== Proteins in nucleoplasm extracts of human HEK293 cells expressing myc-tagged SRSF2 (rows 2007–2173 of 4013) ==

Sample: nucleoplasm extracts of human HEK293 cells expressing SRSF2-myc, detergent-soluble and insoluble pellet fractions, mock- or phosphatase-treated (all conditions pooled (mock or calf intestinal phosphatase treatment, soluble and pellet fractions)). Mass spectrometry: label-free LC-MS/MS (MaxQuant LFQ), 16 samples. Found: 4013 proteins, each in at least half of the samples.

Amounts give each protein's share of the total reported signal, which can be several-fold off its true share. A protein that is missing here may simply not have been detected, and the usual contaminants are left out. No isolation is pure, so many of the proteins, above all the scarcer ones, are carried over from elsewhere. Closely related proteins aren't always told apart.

2007. PYM1, Partner of Y14 and mago [Q9BRP8] [67 ppm, detected in 15 of 16, annotated in: cytoplasm and nucleus]
2008. PRIM1, DNA primase small subunit [P49642] [67 ppm, detected in 14 of 16]
2009. CACNB2, Voltage-dependent L-type calcium channel subunit beta-2 [Q08289] [67 ppm, annotated in: cell membrane and sarcolemma]
2010. NUDT16L1, Tudor-interacting repair regulator protein [Q9BRJ7] [67 ppm, annotated in: nucleus]
2011. CFAP298, Cilia- and flagella-associated protein 298 [P57076] [67 ppm, detected in 9 of 16, annotated in: cytoplasm and cytoskeleton]
2012. HIRIP3, HIRA-interacting protein 3 [Q9BW71] [67 ppm, detected in 15 of 16, annotated in: nucleus]
2013. DNAJC2, DnaJ homolog subfamily C member 2 [Q99543] [67 ppm, detected in 14 of 16, annotated in: nucleus and cytoplasm]
2014. CLPTM1, Putative lipid scramblase CLPTM1 [O96005] [67 ppm, detected in 14 of 16, annotated in: membrane]
2015. INTS13, Integrator complex subunit 13 [Q9NVM9] [67 ppm, annotated in: nucleus and cytoplasm]
2016. PLOD1, Procollagen-lysine,2-oxoglutarate 5-dioxygenase 1 [Q02809] [67 ppm, annotated in: rough endoplasmic reticulum membrane]
2017. SMS, Spermine synthase [P52788] [67 ppm, detected in 12 of 16]
2018. FKBP8, Peptidyl-prolyl cis-trans isomerase FKBP8 [Q14318] [67 ppm, detected in 15 of 16, annotated in: mitochondrion]
2019. NIP7, 60S ribosome subunit biogenesis protein NIP7 homolog [Q9Y221] [66 ppm, detected in 15 of 16, annotated in: nucleus and nucleolus]
2020. PTK7, Inactive tyrosine-protein kinase 7 [Q13308] [66 ppm, annotated in: membrane and cell junction]
2021. PIGS, GPI-anchor transamidase component PIGS [Q96S52] [66 ppm, detected in 13 of 16, annotated in: endoplasmic reticulum]
2022. ANXA7, Annexin A7 [P20073] [66 ppm, detected in 12 of 16]
2023. CSNK1E, Casein kinase I isoform epsilon [P49674] [66 ppm, annotated in: cytoplasm and nucleus]
2024. NUP210, Nuclear pore membrane glycoprotein 210 [Q8TEM1] [66 ppm, detected in 11 of 16, annotated in: nucleus and nuclear pore complex]
2025. ZNF512B, Zinc finger protein 512B [Q96KM6] [66 ppm, detected in 13 of 16, annotated in: nucleus]
2026. MED1, Mediator of RNA polymerase II transcription subunit 1 [Q15648] [66 ppm, annotated in: nucleus]
2027. HMGA2, High mobility group protein HMGI-C [P52926] [66 ppm, annotated in: nucleus]
2028. GLMP, Glycosylated lysosomal membrane protein [Q8WWB7] [66 ppm, detected in 15 of 16, annotated in: lysosome]
2029. YTHDC1, YTH domain-containing protein 1 [Q96MU7] [66 ppm, detected in 14 of 16, annotated in: nucleus]
2030. SQSTM1, Sequestosome-1 [Q13501] [66 ppm, detected in 15 of 16, annotated in: cytoplasmic vesicle and autophagosome]
2031. ZNF629, Zinc finger protein 629 [Q9UEG4] [66 ppm, detected in 11 of 16, annotated in: nucleus]
2032. CCDC43, Coiled-coil domain-containing protein 43 [Q96MW1] [66 ppm, detected in 9 of 16]
2033. STX7, Syntaxin-7 [O15400] [66 ppm, detected in 14 of 16, annotated in: early endosome membrane]
2034. RIDA, 2-iminobutanoate/2-iminopropanoate deaminase [P52758] [66 ppm, detected in 8 of 16, annotated in: cytoplasm and nucleus]
2035. BANF1, Barrier-to-autointegration factor [O75531] [66 ppm, annotated in: nucleus and chromosome]
2036. PFDN5, Prefoldin subunit 5 [Q99471] [66 ppm, annotated in: nucleus and cytoplasm]
2037. ISCA2, Iron-sulfur cluster assembly 2 homolog, mitochondrial [Q86U28] [66 ppm, detected in 10 of 16, annotated in: mitochondrion]
2038. PTP4A1, Protein tyrosine phosphatase type IVA 1 [Q93096] [66 ppm, detected in 11 of 16, annotated in: cell membrane and early endosome]
2039. LYRM4, LYR motif-containing protein 4 [Q9HD34] [66 ppm, annotated in: mitochondrion and nucleus]
2040. UROD, Uroporphyrinogen decarboxylase [P06132] [66 ppm, detected in 15 of 16, annotated in: cytoplasm and cytosol]
2041. RNMT, mRNA cap guanine-N(7) methyltransferase [O43148] [66 ppm, detected in 15 of 16, annotated in: nucleus]
2042. MKRN2, E3 ubiquitin-protein ligase makorin-2 [Q9H000] [66 ppm, annotated in: cytoplasm and nucleus]
2043. ZCCHC8, Zinc finger CCHC domain-containing protein 8 [Q6NZY4] [66 ppm, detected in 10 of 16, annotated in: nucleus and nucleoplasm]
2044. MAP4K4, Mitogen-activated protein kinase kinase kinase kinase 4 [O95819] [65 ppm, annotated in: cytoplasm]
2045. VEZF1, Vascular endothelial zinc finger 1 [Q14119] [65 ppm, detected in 10 of 16, annotated in: nucleus]
2046. SH3GL1, Endophilin-A2 [Q99961] [65 ppm, annotated in: cytoplasm and early endosome membrane]
2047. NABP2, SOSS complex subunit B1 [Q9BQ15] [65 ppm, annotated in: nucleus]
2048. CDH2, Cadherin-2 [P19022] [65 ppm, detected in 15 of 16, annotated in: cell membrane and sarcolemma]
2049. TM9SF2, Transmembrane 9 superfamily member 2 [Q99805] [65 ppm, detected in 12 of 16, annotated in: endosome membrane and Golgi]
2050. ZMYM3, Zinc finger MYM-type protein 3 [Q14202] [65 ppm, annotated in: nucleus]
2051. G6PD, Glucose-6-phosphate 1-dehydrogenase [P11413] [65 ppm, annotated in: cytoplasm and cytosol]
2052. GRPEL2, GrpE protein homolog 2, mitochondrial [Q8TAA5] [65 ppm, detected in 12 of 16, annotated in: mitochondrion]
2053. REXO4, RNA exonuclease 4 [Q9GZR2] [65 ppm, detected in 12 of 16, annotated in: nucleus and nucleolus]
2054. HSP90AB4P, Putative heat shock protein HSP 90-beta 4 [Q58FF6] [65 ppm, detected in 15 of 16, annotated in: cytoplasm]
2055. SLC4A1AP, Kanadaptin [Q9BWU0] [65 ppm, annotated in: nucleus and cytoplasm]
2056. LIPA, Lysosomal acid lipase/cholesteryl ester hydrolase [P38571] [65 ppm, detected in 13 of 16, annotated in: lysosome]
2057. TOMM34, Mitochondrial import receptor subunit TOM34 [Q15785] [65 ppm, detected in 13 of 16, annotated in: cytoplasm and mitochondrion]
2058. NCKAP1, Nck-associated protein 1 [Q9Y2A7] [64 ppm, detected in 15 of 16, annotated in: cell membrane and cell projection]
2059. FLII, Protein flightless-1 homolog [Q13045] [64 ppm, annotated in: nucleus and cytoplasm]
2060. HSPB1, Heat shock protein beta-1 [P04792] [64 ppm, detected in 13 of 16, annotated in: cytoplasm and nucleus]
2061. KDM6A, Lysine-specific demethylase 6A [O15550] [64 ppm, detected in 15 of 16, annotated in: nucleus]
2062. ACSF2, Medium-chain acyl-CoA ligase ACSF2, mitochondrial [Q96CM8] [64 ppm, detected in 14 of 16, annotated in: mitochondrion]
2063. LPCAT2, Lysophosphatidylcholine acyltransferase 2 [Q7L5N7] [64 ppm, detected in 15 of 16, annotated in: endoplasmic reticulum and Golgi]
2064. TAB1, TGF-beta-activated kinase 1 and MAP3K7-binding protein 1 [Q15750] [64 ppm, detected in 14 of 16, annotated in: cytoplasm and cytosol]
2065. USP48, Ubiquitin carboxyl-terminal hydrolase 48 [Q86UV5] [64 ppm, detected in 15 of 16, annotated in: cytoplasm and nucleus]
2066. KIF5B, Kinesin-1 heavy chain [P33176] [64 ppm, annotated in: cytoplasm and cytoskeleton]
2067. NCAPH2, Condensin-2 complex subunit H2 [Q6IBW4] [64 ppm, detected in 15 of 16, annotated in: nucleus and chromosome]
2068. DDX24, ATP-dependent RNA helicase DDX24 [Q9GZR7] [64 ppm, detected in 15 of 16, annotated in: cytoplasm and nucleus]
2069. TIPRL, TIP41-like protein [O75663] [64 ppm, detected in 12 of 16, annotated in: cytoplasm]
2070. YEATS2, YEATS domain-containing protein 2 [Q9ULM3] [64 ppm, detected in 14 of 16, annotated in: nucleus]
2071. CCNT1, Cyclin-T1 [O60563] [64 ppm, detected in 13 of 16, annotated in: nucleus]
2072. PDK1, [Pyruvate dehydrogenase (acetyl-transferring)] kinase isozyme 1, mitochondrial [Q15118] [64 ppm, annotated in: mitochondrion]
2073. TBL2, Transducin beta-like protein 2 [Q9Y4P3] [64 ppm]
2074. PPFIA1, Liprin-alpha-1 [Q13136] [64 ppm, annotated in: cytoplasm and cell cortex]
2075. ANLN, Anillin [Q9NQW6] [64 ppm, annotated in: nucleus and cytoplasm]
2076. ERC1, ELKS/Rab6-interacting/CAST family member 1 [Q8IUD2] [64 ppm, detected in 14 of 16, annotated in: cytoplasm and cytoskeleton]
2077. MPRIP, Myosin phosphatase Rho-interacting protein [Q6WCQ1] [64 ppm, annotated in: cytoplasm and cytoskeleton]
2078. IVD, Isovaleryl-CoA dehydrogenase, mitochondrial [P26440] [63 ppm, annotated in: mitochondrion]
2079. MYSM1, Deubiquitinase MYSM1 [Q5VVJ2] [63 ppm, detected in 12 of 16, annotated in: nucleus and cytoplasm]
2080. ORC5, Origin recognition complex subunit 5 [O43913] [63 ppm, annotated in: nucleus and chromosome]
2081. SEC62, Translocation protein SEC62 [Q99442] [63 ppm, detected in 12 of 16, annotated in: endoplasmic reticulum]
2082. DCUN1D5, DCN1-like protein 5 [Q9BTE7] [63 ppm, detected in 14 of 16, annotated in: nucleus and cytoplasm]
2083. UCHL3, Ubiquitin carboxyl-terminal hydrolase isozyme L3 [P15374] [63 ppm, detected in 9 of 16, annotated in: cytoplasm]
2084. ERAL1, GTPase Era, mitochondrial [O75616] [63 ppm, detected in 13 of 16, annotated in: mitochondrion]
2085. RBM7, RNA-binding protein 7 [Q9Y580] [63 ppm, detected in 10 of 16, annotated in: nucleus and nucleoplasm]
2086. KMT2D, Histone-lysine N-methyltransferase 2D [O14686] [63 ppm, detected in 15 of 16, annotated in: nucleus]
2087. PIN1, Peptidyl-prolyl cis-trans isomerase NIMA-interacting 1 [Q13526] [63 ppm, annotated in: nucleus and cytoplasm]
2088. SH3BGRL, Adapter SH3BGRL [O75368] [63 ppm, detected in 11 of 16, annotated in: cytoplasm and cytosol]
2089. RPAP3, RNA polymerase II-associated protein 3 [Q9H6T3] [63 ppm]
2090. LZIC, Protein LZIC [Q8WZA0] [63 ppm, detected in 8 of 16]
2091. NUDT19, Acyl-coenzyme A diphosphatase NUDT19 [A8MXV4] [63 ppm, detected in 13 of 16, annotated in: peroxisome]
2092. GATC, Glutamyl-tRNA(Gln) amidotransferase subunit C, mitochondrial [O43716] [63 ppm, detected in 13 of 16, annotated in: mitochondrion]
2093. INTS14, Integrator complex subunit 14 [Q96SY0] [63 ppm, annotated in: nucleus]
2094. HARS2, Histidine--tRNA ligase, mitochondrial [P49590] [63 ppm, detected in 15 of 16, annotated in: mitochondrion]
2095. MRPL11, Large ribosomal subunit protein uL11m [Q9Y3B7] [63 ppm, detected in 15 of 16, annotated in: mitochondrion]
2096. TTC4, Tetratricopeptide repeat protein 4 [O95801] [63 ppm, detected in 11 of 16, annotated in: nucleus and nucleoplasm]
2097. APEH, Acylamino-acid-releasing enzyme [P13798] [63 ppm, detected in 14 of 16, annotated in: cytoplasm]
2098. SPTY2D1, Protein SPT2 homolog [Q68D10] [63 ppm, annotated in: nucleus and nucleolus]
2099. FAM3C, Protein FAM3C [Q92520] [63 ppm, detected in 13 of 16, annotated in: secreted and cytoplasmic vesicle]
2100. UACA, Uveal autoantigen with coiled-coil domains and ankyrin repeats [Q9BZF9] [63 ppm, annotated in: nucleus and cytoplasm]
2101. MACF1, Microtubule-actin cross-linking factor 1, isoforms 1/2/3/4/5 [Q9UPN3] [63 ppm, annotated in: cytoplasm and cytoskeleton]
2102. FAM98A, Protein FAM98A [Q8NCA5] [63 ppm]
2103. DFFA, DNA fragmentation factor subunit alpha [O00273] [63 ppm, detected in 14 of 16, annotated in: cytoplasm]
2104. PARN, Poly(A)-specific ribonuclease PARN [O95453] [63 ppm, annotated in: nucleus and cytoplasm]
2105. CCNB1, G2/mitotic-specific cyclin-B1 [P14635] [63 ppm, detected in 14 of 16, annotated in: cytoplasm and nucleus]
2106. STEEP1, STING ER exit protein [Q9H5V9] [63 ppm, detected in 15 of 16, annotated in: cytoplasm and endoplasmic reticulum]
2107. PAK2, Serine/threonine-protein kinase PAK 2 [Q13177] [63 ppm, detected in 15 of 16, annotated in: cytoplasm and nucleus]
2108. LRRC40, Leucine-rich repeat-containing protein 40 [Q9H9A6] [63 ppm, detected in 13 of 16]
2109. DOCK7, Dedicator of cytokinesis protein 7 [Q96N67] [62 ppm, annotated in: cell projection and axon]
2110. C9orf78, Splicing factor C9orf78 [Q9NZ63] [62 ppm, detected in 12 of 16, annotated in: nucleus and chromosome]
2111. SDAD1, Protein SDA1 homolog [Q9NVU7] [62 ppm, detected in 12 of 16, annotated in: nucleus and nucleolus]
2112. TFB2M, Dimethyladenosine transferase 2, mitochondrial [Q9H5Q4] [62 ppm, annotated in: mitochondrion]
2113. GUF1, Translation factor GUF1, mitochondrial [Q8N442] [62 ppm, detected in 13 of 16, annotated in: mitochondrion]
2114. GTF2F1, General transcription factor IIF subunit 1 [P35269] [62 ppm, annotated in: nucleus]
2115. POP7, Ribonuclease P protein subunit p20 [O75817] [62 ppm, annotated in: nucleus and nucleolus]
2116. CLN5, Bis(monoacylglycero)phosphate synthase CLN5 [O75503] [62 ppm, detected in 9 of 16, annotated in: lysosome and membrane]
2117. TADA3, Transcriptional adapter 3 [O75528] [62 ppm, annotated in: nucleus]
2118. UNG, Uracil-DNA glycosylase [P13051] [62 ppm, detected in 9 of 16, annotated in: mitochondrion and nucleus]
2119. MYCBP, c-Myc-binding protein [Q99417] [62 ppm, annotated in: cytoplasm and nucleus]
2120. BIRC6, Dual E2 ubiquitin-conjugating enzyme/E3 ubiquitin-protein ligase BIRC6 [Q9NR09] [62 ppm, detected in 12 of 16, annotated in: Golgi and endosome]
2121. PRPF18, Pre-mRNA-splicing factor 18 [Q99633] [62 ppm, annotated in: nucleus]
2122. FIBP, Acidic fibroblast growth factor intracellular-binding protein [O43427] [62 ppm, detected in 13 of 16, annotated in: nucleus and endomembrane system]
2123. CAD, Multifunctional protein CAD [P27708] [62 ppm, detected in 12 of 16, annotated in: cytoplasm and nucleus]
2124. IDH1, Isocitrate dehydrogenase [NADP] cytoplasmic [O75874] [62 ppm, detected in 15 of 16, annotated in: cytoplasm and cytosol]
2125. LAMTOR5, Ragulator complex protein LAMTOR5 [O43504] [62 ppm, annotated in: lysosome and cytoplasm]
2126. SGF29, SAGA-associated factor 29 [Q96ES7] [62 ppm, detected in 15 of 16, annotated in: nucleus]
2127. PPP3CA, Protein phosphatase 3 catalytic subunit alpha [Q08209] [62 ppm, detected in 15 of 16, annotated in: cytoplasm and cell membrane]
2128. SCAF11, Protein SCAF11 [Q99590] [62 ppm, annotated in: nucleus]
2129. HGS, Hepatocyte growth factor-regulated tyrosine kinase substrate [O14964] [61 ppm, annotated in: cytoplasm and early endosome membrane]
2130. NUP188, Nucleoporin NUP188 [Q5SRE5] [61 ppm, detected in 13 of 16, annotated in: nucleus and nuclear pore complex]
2131. IGF2BP2, Insulin-like growth factor 2 mRNA-binding protein 2 [Q9Y6M1] [61 ppm, detected in 13 of 16, annotated in: nucleus and cytoplasm]
2132. NCKIPSD, NCK-interacting protein with SH3 domain [Q9NZQ3] [61 ppm, detected in 13 of 16, annotated in: nucleus]
2133. SOAT1, Sterol O-acyltransferase 1 [P35610] [61 ppm, detected in 10 of 16, annotated in: endoplasmic reticulum]
2134. SPCS3, Signal peptidase complex subunit 3 [P61009] [61 ppm, detected in 9 of 16, annotated in: endoplasmic reticulum]
2135. COX11, Cytochrome c oxidase assembly protein COX11, mitochondrial [Q9Y6N1] [61 ppm, detected in 13 of 16, annotated in: mitochondrion]
2136. DLG3, Disks large homolog 3 [Q92796] [61 ppm, detected in 15 of 16]
2137. GTF2F2, General transcription factor IIF subunit 2 [P13984] [61 ppm, annotated in: nucleus]
2138. GOLGA3, Golgin subfamily A member 3 [Q08378] [61 ppm, annotated in: cytoplasm and Golgi]
2139. BNIP1, Vesicle transport protein SEC20 [Q12981] [61 ppm, detected in 9 of 16, annotated in: endoplasmic reticulum and mitochondrion]
2140. Ataxin-2, Ataxin-2 [A0A2R8Y5A6] [61 ppm]
2141. NDUFA7, NADH dehydrogenase [ubiquinone] 1 alpha subcomplex subunit 7 [O95182] [61 ppm, annotated in: mitochondrion]
2142. SNX5, Sorting nexin-5 [Q9Y5X3] [60 ppm, detected in 15 of 16, annotated in: endosome and early endosome]
2143. ZNF292, Zinc finger protein 292 [O60281] [60 ppm, annotated in: nucleus]
2144. TOR1AIP1, Torsin-1A-interacting protein 1 [Q5JTV8] [60 ppm, detected in 15 of 16, annotated in: nucleus]
2145. ARG2, Arginase-2, mitochondrial [P78540] [60 ppm, annotated in: mitochondrion]
2146. ILKAP, Integrin-linked kinase-associated serine/threonine phosphatase 2C [Q9H0C8] [60 ppm, annotated in: cytoplasm]
2147. RBM5, RNA-binding protein 5 [P52756] [60 ppm, detected in 15 of 16, annotated in: nucleus]
2148. PELO, Protein pelota homolog [Q9BRX2] [60 ppm, annotated in: cytoplasm]
2149. EIF2D, Eukaryotic translation initiation factor 2D [P41214] [60 ppm, annotated in: cytoplasm]
2150. PGAM5, Serine/threonine-protein phosphatase PGAM5, mitochondrial [Q96HS1] [60 ppm, annotated in: mitochondrion]
2151. IFT25, Intraflagellar transport protein 25 homolog [Q9Y547] [60 ppm, detected in 8 of 16, annotated in: cell projection and cilium]
2152. TOMM40, Mitochondrial import receptor subunit TOM40 homolog [O96008] [60 ppm, annotated in: mitochondrion]
2153. THOP1, Thimet oligopeptidase [P52888] [60 ppm, annotated in: cytoplasm]
2154. GATB, Glutamyl-tRNA(Gln) amidotransferase subunit B, mitochondrial [O75879] [60 ppm, detected in 12 of 16, annotated in: mitochondrion]
2155. SDF4, 45 kDa calcium-binding protein [Q9BRK5] [60 ppm, annotated in: Golgi and cytoplasm]
2156. XPOT, Exportin-T [O43592] [60 ppm, annotated in: nucleus and cytoplasm]
2157. MRPS14, Small ribosomal subunit protein uS14m [O60783] [60 ppm, detected in 10 of 16, annotated in: mitochondrion]
2158. MRPL16, Large ribosomal subunit protein uL16m [Q9NX20] [60 ppm, detected in 10 of 16, annotated in: mitochondrion]
2159. WASHC2A/WASHC2C, WASH complex subunit 2A [Q641Q2] [60 ppm, annotated in: early endosome membrane and cell membrane]
2160. SUGP2, SURP and G-patch domain-containing protein 2 [Q8IX01] [60 ppm, annotated in: nucleus]
2161. SGPL1, Sphingosine-1-phosphate lyase 1 [O95470] [60 ppm, detected in 15 of 16, annotated in: endoplasmic reticulum]
2162. AKAP8, A-kinase anchor protein 8 [O43823] [60 ppm, detected in 15 of 16, annotated in: nucleus and nucleolus]
2163. DRAP1, Dr1-associated corepressor [Q14919] [60 ppm, detected in 15 of 16, annotated in: nucleus]
2164. ATL2, Atlastin-2 [Q8NHH9] [60 ppm, detected in 14 of 16, annotated in: endoplasmic reticulum]
2165. TIMM10, Mitochondrial import inner membrane translocase subunit Tim10 [P62072] [60 ppm, detected in 8 of 16, annotated in: mitochondrion]
2166. OSBPL8, Oxysterol-binding protein-related protein 8 [Q9BZF1] [60 ppm, detected in 15 of 16, annotated in: endoplasmic reticulum and nucleus]
2167. CPD, Carboxypeptidase D [O75976] [60 ppm, annotated in: cell membrane]
2168. AHCYL1, S-adenosylhomocysteine hydrolase-like protein 1 [O43865] [59 ppm, detected in 15 of 16, annotated in: endoplasmic reticulum and cytoplasm]
2169. SNX6, Sorting nexin-6 [Q9UNH7] [59 ppm, detected in 14 of 16, annotated in: early endosome and early endosome membrane]
2170. TMEM43, Transmembrane protein 43 [Q9BTV4] [59 ppm, detected in 11 of 16, annotated in: endoplasmic reticulum and nucleus]
2171. LGMN, Legumain [Q99538] [59 ppm, annotated in: lysosome]
2172. SATB1, DNA-binding protein SATB1 [Q01826] [59 ppm, detected in 15 of 16, annotated in: nucleus and pml body]
2173. NCSTN, Nicastrin [Q92542] [59 ppm, detected in 15 of 16, annotated in: membrane and cytoplasmic vesicle membrane]